== Host proteins co-purifying with the influenza A virus polymerase in infected wild-type human haploid cells ==

Human haploid cells were infected with influenza A/PR8 virus carrying a FLAG tag on the PB2 polymerase subunit, and the polymerase was pulled down with anti-FLAG beads. Cells infected with untagged virus and processed the same way give the background. The viral polymerase is a heterotrimer of PB1, PB2 and PA that carries out both transcription of viral mRNAs and replication of the viral genome. In these cells both activities take place.

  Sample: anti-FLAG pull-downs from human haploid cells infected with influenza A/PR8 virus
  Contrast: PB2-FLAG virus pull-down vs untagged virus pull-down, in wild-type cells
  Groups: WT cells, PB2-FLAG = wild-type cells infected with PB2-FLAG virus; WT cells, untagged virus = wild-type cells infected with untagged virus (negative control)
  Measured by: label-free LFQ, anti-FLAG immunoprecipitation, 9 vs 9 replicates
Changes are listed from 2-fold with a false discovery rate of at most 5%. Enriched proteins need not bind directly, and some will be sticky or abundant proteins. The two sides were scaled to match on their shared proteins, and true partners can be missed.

Of 1728 proteins compared, 21 were enriched.

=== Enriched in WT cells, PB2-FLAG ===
  Polymerase basic protein 2 (PB2) from Influenza A virus; 110x, 9/9 agree, q=0.004
  RNA-directed RNA polymerase catalytic subunit (PB1) from Influenza A virus; 76x, 9/9 agree, q=0.008
  Polymerase acidic protein (PA) from Influenza A virus; 67x, 9/9 agree, q=0.02
  Nucleoprotein (NP) from Influenza A virus; 14x, 9/9 agree, q=0.004
  DNA-directed RNA polymerase II subunit RPB1 (POLR2A) from Homo sapiens; 4.6x, 9/9 agree, q=0.004
  DNA-directed RNA polymerase II subunit RPB9 (POLR2I) from Homo sapiens; 3.2x, 9/9 agree, q=0.004
  Mitochondrial disaggregase (CLPB) from Homo sapiens; 3x, 9/9 agree, q=0.05
  DNA-directed RNA polymerase II subunit RPB2 (POLR2B) from Homo sapiens; 2.9x, 9/9 agree, q=0.003
  Reticulocalbin-2 (RCN2) from Homo sapiens; 2.9x, 9/9 agree, q=0.03
  DNA-directed RNA polymerase II subunit RPB3 (POLR2C) from Homo sapiens; 2.6x, 9/9 agree, q=0.01
  DNA-directed RNA polymerases I, II, and III subunit RPABC1 (POLR2E) from Homo sapiens; 2.2x, 9/9 agree, q=0.03

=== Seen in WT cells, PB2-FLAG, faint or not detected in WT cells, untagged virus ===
  HAX1; 9/9 replicates
  PJA2; 9/9 replicates
  OBI1; 9/9 replicates
  SUPT5H; 8/9 replicates
  POLR2D; 9/9 replicates
  RPAP2; 8/9 replicates
  FKBP4; 8/9 replicates
  AURKA; 8/9 replicates
  POLR2G; 9/9 replicates
  PYCR1; 9/9 replicates

Besides the bait, the other two polymerase subunits and the nucleoprotein are the most enriched, consistent with pull-down of polymerase and viral ribonucleoprotein complexes. Several subunits of host RNA polymerase II, the elongation factor SPT5 and the Pol II CTD phosphatase RPAP2 co-purify, fitting the known dependence of influenza transcription on cellular Pol II for capped primers.